SHexCer 18:1;O2/22:1;O

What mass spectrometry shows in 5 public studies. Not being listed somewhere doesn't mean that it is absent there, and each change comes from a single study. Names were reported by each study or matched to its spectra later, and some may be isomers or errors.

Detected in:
• basal ganglia (Mus musculus) | 2 studies
• cerebellum (Mus musculus) | 2 studies
• cerebral cortex (Mus musculus) | 2 studies
• hippocampus (Mus musculus) | 2 studies
• hypothalamus (Mus musculus) | 2 studies
• medulla (Mus musculus) | 2 studies
• midbrain (Mus musculus) | 2 studies
• olfactory bulb (Mus musculus) | 2 studies
• pons (Mus musculus) | 2 studies
• thalamus (Mus musculus) | 2 studies
• cerebrum (Mus musculus) | 2 studies
• hippocampus (Homo sapiens) | 1 study
• spinal cord (Mus musculus) | 1 study

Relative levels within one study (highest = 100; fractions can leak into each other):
• Mus musculus: thalamus 100, hypothalamus 92, basal ganglia 85, midbrain 82, down to olfactory bulb 13

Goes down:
• cerebrum of adult CST fl/fl mice; sulfatide deficiency vs control: 2.6x (n=6)
• cerebrum of adult CST fl/fl mice; sulfatide deficiency vs control, both Trem2 knockout: 2.6x (n=4)

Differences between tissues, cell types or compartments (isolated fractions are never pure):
• brain regions of 92-week-old wild-type C57BL/6N mice; cerebellum vs cerebral cortex: 4.3x lower (n=16)
• brain regions of 92-week-old wild-type C57BL/6N mice; olfactory bulb vs cerebral cortex: 5.3x lower (n=15)